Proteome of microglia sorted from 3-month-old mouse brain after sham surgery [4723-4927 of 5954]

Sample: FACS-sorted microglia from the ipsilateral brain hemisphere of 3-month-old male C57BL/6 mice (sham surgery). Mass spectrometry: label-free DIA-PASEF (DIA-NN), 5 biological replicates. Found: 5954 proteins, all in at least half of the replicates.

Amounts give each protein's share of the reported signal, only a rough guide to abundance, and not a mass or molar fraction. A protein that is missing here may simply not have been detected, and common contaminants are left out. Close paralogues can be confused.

Itpkb (Kinase): 17 ppm, detected in 4 of 5; Il18 (Interleukin-18): 17 ppm, detected in 4 of 5; Gde1 (Glycerophosphodiester phosphodiesterase 1): 17 ppm; Lag3 (Lymphocyte activation gene 3 protein): 17 ppm; Rbms1 (RNA-binding motif, single-stranded-interacting protein 1): 17 ppm; Qrsl1 (Glutamyl-tRNA(Gln) amidotransferase subunit A, mitochondrial): 17 ppm, detected in 4 of 5; Stambpl1 (AMSH-like protease): 17 ppm, detected in 4 of 5; Khnyn (Protein KHNYN): 17 ppm, detected in 4 of 5; Tab2 (TGF-beta-activated kinase 1 and MAP3K7-binding protein 2): 17 ppm, detected in 4 of 5; Cacna2d1 (Voltage-dependent calcium channel subunit alpha-2/delta-1): 17 ppm; Ttc5 (Tetratricopeptide repeat protein 5): 17 ppm, detected in 4 of 5.
Cd86 (T-lymphocyte activation antigen CD86): 17 ppm; Cand2 (Cullin-associated NEDD8-dissociated protein 2): 17 ppm, detected in 4 of 5; Taf6l (TAF6-like RNA polymerase II p300/CBP-associated factor-associated factor 65 kDa subunit 6L): 17 ppm, detected in 4 of 5; Entpd2 (Ectonucleoside triphosphate diphosphohydrolase 2): 17 ppm, detected in 4 of 5; Ints4 (Integrator complex subunit 4): 17 ppm; Fut8 (Alpha-(1,6)-fucosyltransferase): 17 ppm, detected in 4 of 5; Srfbp1 (Serum response factor-binding protein 1): 17 ppm, detected in 4 of 5; Actr8 (Actin-related protein 8): 17 ppm; Nopchap1 (NOP protein chaperone 1): 17 ppm, detected in 4 of 5; Hmbs (Porphobilinogen deaminase): 17 ppm, detected in 4 of 5; Gid4 (Glucose-induced degradation protein 4 homolog): 17 ppm.
Rimoc1 (RAB7A-interacting MON1-CCZ1 complex subunit 1): 17 ppm, detected in 4 of 5; Acot8 (Acyl-coenzyme A thioesterase 8): 17 ppm; Tbck (TBC domain-containing protein kinase-like protein): 17 ppm, detected in 4 of 5; Stard3 (StAR-related lipid transfer protein 3): 17 ppm; Tcp11l1 (T-complex protein 11-like protein 1): 17 ppm; Cass4 (Cas scaffolding protein family member 4): 17 ppm, detected in 4 of 5; Mettl9 (Protein-L-histidine N-pros-methyltransferase): 17 ppm, detected in 4 of 5; Pcyt2 (Ethanolamine-phosphate cytidylyltransferase): 17 ppm, detected in 4 of 5; Mcm2 (DNA replication licensing factor MCM2): 17 ppm, detected in 4 of 5; Tmtc3 (Protein O-mannosyl-transferase TMTC3): 17 ppm; Mitf (Microphthalmia-associated transcription factor): 17 ppm, detected in 4 of 5.
Prodh (Proline dehydrogenase 1, mitochondrial): 17 ppm, detected in 4 of 5; Pphln1 (Periphilin-1): 17 ppm, detected in 4 of 5; Irgm1 (Immunity-related GTPase family M protein 1): 17 ppm; Ppp2r1b (Serine/threonine-protein phosphatase 2A 65 kDa regulatory subunit A beta isoform): 17 ppm; Ccdc117 (Coiled-coil domain-containing protein 117): 17 ppm, detected in 4 of 5; Mylk (Myosin light chain kinase, smooth muscle): 17 ppm; Slc7a5 (Large neutral amino acids transporter small subunit 1): 17 ppm, detected in 4 of 5; Mtpap (Poly(A) RNA polymerase, mitochondrial): 17 ppm, detected in 4 of 5; Prkacb (cAMP-dependent protein kinase catalytic subunit beta): 17 ppm; Ctdsp1 (Carboxy-terminal domain RNA polymerase II polypeptide A small phosphatase 1): 17 ppm, detected in 4 of 5; Deaf1 (Deformed epidermal autoregulatory factor 1 homolog): 17 ppm, detected in 4 of 5.
Pelo (Protein pelota homolog): 17 ppm; Mrps2 (Small ribosomal subunit protein uS2m): 17 ppm, detected in 4 of 5; Tm6sf1 (Transmembrane 6 superfamily member 1): 17 ppm, detected in 3 of 5; Hfe (Hereditary hemochromatosis protein homolog): 17 ppm, detected in 3 of 5; Nckap5l (Nck-associated protein 5-like): 17 ppm, detected in 4 of 5; Bckdhb (2-oxoisovalerate dehydrogenase subunit beta, mitochondrial): 17 ppm; Polr1e (DNA-directed RNA polymerase I subunit RPA49): 17 ppm, detected in 4 of 5; Ssna1 (Microtubule nucleation factor SSNA1): 17 ppm, detected in 4 of 5; Sdhc (Succinate dehydrogenase cytochrome b560 subunit, mitochondrial): 17 ppm, detected in 3 of 5; Syngr3 (Synaptogyrin-3): 17 ppm; Tlk2 (Serine/threonine-protein kinase tousled-like 2): 17 ppm, detected in 4 of 5.
Pofut1 (GDP-fucose protein O-fucosyltransferase 1): 17 ppm; Supt7l (STAGA complex 65 subunit gamma): 17 ppm; Hdac5 (Histone deacetylase 5): 17 ppm, detected in 4 of 5; Slc25a45 (Solute carrier family 25 member 45): 17 ppm, detected in 4 of 5; Wrnip1 (ATPase WRNIP1): 17 ppm, detected in 4 of 5; Elp2 (Elongator complex protein 2): 17 ppm; Tmem126a (Transmembrane protein 126A): 17 ppm, detected in 4 of 5; Lyplal1 (Lysophospholipase-like protein 1): 17 ppm; Hip1r (Huntingtin-interacting protein 1-related protein): 17 ppm, detected in 4 of 5; Cbll1 (E3 ubiquitin-protein ligase Hakai): 17 ppm, detected in 4 of 5; Nfkb2 (Nuclear factor NF-kappa-B p100 subunit): 17 ppm, detected in 4 of 5.
Yeats2 (YEATS domain-containing protein 2): 17 ppm; Pter (N-acetyltaurine hydrolase): 17 ppm, detected in 4 of 5; Nsun6 (tRNA (cytosine(72)-C(5))-methyltransferase NSUN6): 17 ppm, detected in 4 of 5; Slc38a7 (Sodium-coupled neutral amino acid transporter 7): 17 ppm, detected in 4 of 5; Nme7 (Nucleoside diphosphate kinase homolog 7): 17 ppm, detected in 3 of 5; Ccdc97 (Coiled-coil domain-containing protein 97): 17 ppm, detected in 4 of 5; Mau2 (MAU2 chromatid cohesion factor homolog): 17 ppm, detected in 4 of 5; Pcmtd2 (Protein-L-isoaspartate O-methyltransferase domain-containing protein 2): 17 ppm, detected in 4 of 5; Vps13a (Intermembrane lipid transfer protein VPS13A): 17 ppm, detected in 4 of 5; C4b (Complement C4-B): 17 ppm, detected in 4 of 5; Txnl4b (Thioredoxin-like protein 4B): 17 ppm, detected in 4 of 5.
Tma16 (Translation machinery-associated protein 16): 17 ppm, detected in 4 of 5; Rabggtb (Geranylgeranyl transferase type-2 subunit beta): 17 ppm, detected in 4 of 5; Cbx4 (E3 SUMO-protein ligase CBX4): 17 ppm, detected in 4 of 5; Atp2c1 (Calcium-transporting ATPase type 2C member 1): 17 ppm; Mrpl17 (Large ribosomal subunit protein bL17m): 17 ppm, detected in 4 of 5; B3glct (Beta-1,3-glucosyltransferase): 17 ppm; Zmat5 (Zinc finger matrin-type protein 5): 17 ppm, detected in 4 of 5; Armt1 (Damage-control phosphatase ARMT1): 17 ppm; Snap47 (Synaptosomal-associated protein 47): 17 ppm, detected in 4 of 5; Sorbs2 (Sorbin and SH3 domain-containing protein 2): 17 ppm, detected in 4 of 5; Tsen34 (tRNA-splicing endonuclease subunit Sen34): 17 ppm.
Abhd4 ((Lyso)-N-acylphosphatidylethanolamine lipase): 17 ppm, detected in 4 of 5; Map4k2 (Mitogen-activated protein kinase kinase kinase kinase 2): 17 ppm, detected in 3 of 5; Med23 (Mediator of RNA polymerase II transcription subunit 23): 17 ppm; Alg11 (GDP-Man:Man(3)GlcNAc(2)-PP-Dol alpha-1,2-mannosyltransferase): 17 ppm, detected in 4 of 5; Gtf2e2 (General transcription factor IIE subunit 2): 17 ppm, detected in 4 of 5; N4bp1 (NEDD4-binding protein 1): 17 ppm; Ciao2a (Cytosolic iron-sulfur assembly component 2A): 17 ppm, detected in 4 of 5; Pdzd8 (PDZ domain-containing protein 8): 17 ppm, detected in 4 of 5; Ankrd46 (Ankyrin repeat domain-containing protein 46): 17 ppm, detected in 4 of 5; Haus6 (HAUS augmin-like complex, subunit 6): 16 ppm, detected in 4 of 5; Prkdc (DNA-dependent protein kinase catalytic subunit): 16 ppm.
Shoc2 (Leucine-rich repeat protein SHOC-2): 16 ppm, detected in 4 of 5; Senp6 (Sentrin-specific protease 6): 16 ppm, detected in 4 of 5; Wdr48 (WD repeat-containing protein 48): 16 ppm, detected in 4 of 5; Ptp4a2 (Protein tyrosine phosphatase type IVA 2): 16 ppm, detected in 4 of 5; Taf2 (Transcription initiation factor TFIID subunit 2): 16 ppm; Pagr1a (PAXIP1-associated glutamate-rich protein 1A): 16 ppm; Ocln (Occludin): 16 ppm; Mtor (Serine/threonine-protein kinase mTOR): 16 ppm; Cdkn1c (Cyclin-dependent kinase inhibitor 1C): 16 ppm, detected in 4 of 5; Afdn (Afadin): 16 ppm, detected in 4 of 5; Rapgef2 (Rap guanine nucleotide exchange factor 2): 16 ppm, detected in 4 of 5.
Ap1s1 (AP-1 complex subunit sigma-1A): 16 ppm; Srpk2 (SRSF protein kinase 2): 16 ppm; Srbd1 (S1 RNA-binding domain-containing protein 1): 16 ppm; Eng (Endoglin): 16 ppm, detected in 4 of 5; Zfp715 (Zinc finger protein 715): 16 ppm, detected in 4 of 5; Nfix (Nuclear factor 1 X-type): 16 ppm; Des (Desmin): 16 ppm, detected in 4 of 5; Yipf5 (Protein YIPF5): 16 ppm; Pdcd11 (Protein RRP5 homolog): 16 ppm, detected in 4 of 5; Nacc2 (Nucleus accumbens-associated protein 2): 16 ppm, detected in 4 of 5; Mysm1 (Deubiquitinase MYSM1): 16 ppm, detected in 4 of 5.
Clpb (Mitochondrial disaggregase): 16 ppm, detected in 4 of 5; Apod (Apolipoprotein D): 16 ppm, detected in 3 of 5; Coq4 (Ubiquinone biosynthesis protein COQ4 homolog, mitochondrial): 16 ppm; Arhgap18 (Rho GTPase-activating protein 18): 16 ppm; Gpx7 (Glutathione peroxidase 7): 16 ppm, detected in 4 of 5; Scrn1 (Secernin-1): 16 ppm, detected in 4 of 5; Pold4 (DNA polymerase delta subunit 4): 16 ppm, detected in 4 of 5; Nifk (MKI67 FHA domain-interacting nucleolar phosphoprotein): 16 ppm, detected in 4 of 5; Cwc22 (Pre-mRNA-splicing factor CWC22 homolog): 16 ppm; Elk3 (ETS domain-containing protein Elk-3): 16 ppm; FRRS1 (Ferric-chelate reductase 1): 16 ppm, detected in 4 of 5.
Ets1 (Protein C-ets-1): 16 ppm, detected in 4 of 5; Vars2 (Valine--tRNA ligase, mitochondrial): 16 ppm, detected in 4 of 5; Cdc123 (Translation initiation factor eIF2 assembly protein): 16 ppm; Hba-a1 (Alpha globin 1): 16 ppm, detected in 3 of 5; Ugdh (UDP-glucose 6-dehydrogenase): 16 ppm; Gnai1 (Guanine nucleotide-binding protein G(i) subunit alpha-1): 16 ppm; Stard5 (StAR-related lipid transfer protein 5): 16 ppm; Maz (Myc-associated zinc finger protein): 16 ppm, detected in 4 of 5; Btd (Biotinidase): 16 ppm, detected in 4 of 5; Frmd4b (FERM domain-containing protein 4B): 16 ppm, detected in 4 of 5; Bms1 (BMS1 homolog, ribosome assembly protein (Yeast)): 16 ppm, detected in 4 of 5.
Nemp1 (Nuclear envelope integral membrane protein 1): 16 ppm; Ppp2r3c (Serine/threonine-protein phosphatase 2A regulatory subunit B'' subunit gamma): 16 ppm, detected in 4 of 5; Fam151b (Protein FAM151B): 16 ppm; Ints5 (Integrator complex subunit 5): 16 ppm; Trappc9 (Trafficking protein particle complex subunit 9): 16 ppm; Ubr7 (Putative E3 ubiquitin-protein ligase UBR7): 16 ppm, detected in 4 of 5; Dhx58 (ATP-dependent RNA helicase DHX58): 16 ppm, detected in 4 of 5; Pdxp (Chronophin): 16 ppm, detected in 4 of 5; Cars2 (Probable cysteine--tRNA ligase, mitochondrial): 16 ppm; Coro2a (Coronin-2A): 16 ppm, detected in 4 of 5; Atp11c (Phospholipid-transporting ATPase 11C): 16 ppm.
Trim27 (Zinc finger protein RFP): 16 ppm, detected in 4 of 5; Ppt2 (Lysosomal thioesterase PPT2): 16 ppm, detected in 4 of 5; Abca12 (Glucosylceramide transporter ABCA12): 16 ppm, detected in 4 of 5; Psen1 (Presenilin-1): 16 ppm, detected in 4 of 5; Lrba (Lipopolysaccharide-responsive and beige-like anchor protein): 16 ppm; Dhodh (Dihydroorotate dehydrogenase (quinone), mitochondrial): 16 ppm; Birc6 (Dual E2 ubiquitin-conjugating enzyme/E3 ubiquitin-protein ligase BIRC6): 16 ppm, detected in 4 of 5; Znf609 (Zinc finger protein 609): 16 ppm, detected in 4 of 5; Lacc1 (Purine nucleoside phosphorylase LACC1): 16 ppm, detected in 4 of 5; Slc35a1 (CMP-sialic acid transporter): 16 ppm, detected in 4 of 5; Kmt2c (Histone-lysine N-methyltransferase 2C): 16 ppm, detected in 4 of 5.
Ptgds (Prostaglandin-H2 D-isomerase): 16 ppm, detected in 4 of 5; Osbpl8 (Oxysterol-binding protein-related protein 8): 16 ppm; Cd1d1 (Antigen-presenting glycoprotein CD1d1): 16 ppm, detected in 4 of 5; Rfc5 (Replication factor C subunit 5): 16 ppm, detected in 4 of 5; Plekha1 (Pleckstrin homology domain-containing family A member 1): 16 ppm; Prmt5 (Protein arginine N-methyltransferase 5): 16 ppm; Sp100 (Nuclear autoantigen Sp-100): 16 ppm, detected in 4 of 5; Gnl2 (Nucleolar GTP-binding protein 2): 16 ppm; Lyrm2 (LYR motif-containing protein 2): 16 ppm, detected in 4 of 5; Tars2 (Threonine--tRNA ligase, mitochondrial): 16 ppm, detected in 4 of 5; Bcs1l (Mitochondrial chaperone BCS1): 16 ppm.
Alkbh3 (Alpha-ketoglutarate-dependent dioxygenase alkB homolog 3): 16 ppm, detected in 4 of 5; Pus7 (Pseudouridylate synthase 7 homolog): 16 ppm, detected in 4 of 5; Nmnat3 (Nicotinamide/nicotinic acid mononucleotide adenylyltransferase 3): 16 ppm, detected in 3 of 5; 5031439G07Rik (RIKEN cDNA 5031439G07 gene): 16 ppm, detected in 3 of 5; Snx20 (Sorting nexin-20): 16 ppm, detected in 4 of 5; Ndufaf5 (Arginine-hydroxylase NDUFAF5, mitochondrial): 16 ppm; Tgfbr2 (TGF-beta receptor type-2): 16 ppm, detected in 4 of 5; Arln (Sarcoplasmic/endoplasmic reticulum calcium ATPase regulator ARLN): 16 ppm, detected in 4 of 5; Ddx56 (Probable ATP-dependent RNA helicase DDX56): 16 ppm; Casp9 (Caspase-9): 16 ppm, detected in 4 of 5; Wdfy2 (WD repeat and FYVE domain-containing protein 2): 16 ppm, detected in 4 of 5.
Pdp2 ([Pyruvate dehydrogenase [acetyl-transferring]]-phosphatase 2, mitochondrial): 16 ppm, detected in 4 of 5; Hemk2 (Methyltransferase HEMK2): 16 ppm, detected in 4 of 5; Nol9 (Polynucleotide 5'-hydroxyl-kinase NOL9): 15 ppm, detected in 4 of 5; Myo6 (Unconventional myosin-VI): 15 ppm; Elmod2 (ELMO domain-containing protein 2): 15 ppm; Nop14 (Nucleolar protein 14): 15 ppm, detected in 4 of 5; Mrps15 (Small ribosomal subunit protein uS15m): 15 ppm, detected in 4 of 5; Adap1 (ArfGAP with dual PH domains 1): 15 ppm, detected in 4 of 5; Mtmr9 (Myotubularin-related protein 9): 15 ppm, detected in 4 of 5; Parvb (Beta-parvin): 15 ppm, detected in 4 of 5; Taf13 (Transcription initiation factor TFIID subunit 13): 15 ppm, detected in 4 of 5.
Sp1 (Transcription factor Sp1): 15 ppm, detected in 3 of 5; R3hcc1l (Coiled-coil domain-containing protein R3HCC1L): 15 ppm, detected in 4 of 5; Ptpn12 (Tyrosine-protein phosphatase non-receptor type 12): 15 ppm; Man2a1 (Alpha-mannosidase 2): 15 ppm; Baz1a (Bromodomain adjacent to zinc finger domain protein 1A): 15 ppm, detected in 4 of 5; Fut11 (GDP-fucose protein O-fucosyltransferase 4): 15 ppm, detected in 4 of 5; Stk39 (STE20/SPS1-related proline-alanine-rich protein kinase): 15 ppm.